**Sus scrofa STRIP1 (Striatin-interacting protein 1) [F1S614]**

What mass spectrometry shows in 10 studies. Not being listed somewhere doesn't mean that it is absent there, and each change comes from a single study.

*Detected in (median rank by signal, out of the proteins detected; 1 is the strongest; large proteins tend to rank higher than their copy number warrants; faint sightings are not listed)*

oocytes	#770 of 1700 (1 study)
anterior pituitary cells	#2400 of 6400 (1 study)
lung	#2400 of 6100 (1 study)
stomach pylorus	#1800 of 3000 (1 study)
pancreatic ductal organoids	#3000 of 8300 (1 study)
pancreas	#2900 of 6900 (1 study)
ileum	#2000 of 3300 (1 study)
cerebral cortex	#2500 of 4600 (1 study)
pituitary gland	#3100 of 6400 (1 study)
caudate nucleus	#2800 of 5100 (1 study)
liver	#3300 of 5600 (1 study)
lung	#3000 of 4600 (1 study)